## Glycine max LOC100811628, Dirigent protein

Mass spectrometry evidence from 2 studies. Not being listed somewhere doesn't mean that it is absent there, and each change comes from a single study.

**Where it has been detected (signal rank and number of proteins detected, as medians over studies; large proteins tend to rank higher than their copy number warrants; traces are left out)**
root [#1000 of 5500 (1 study)]
radicle [#1100 of 3100 (1 study)]

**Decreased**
radicles of germinating soybean seeds; 50 mM CaCl2 vs water: 3x (n=3)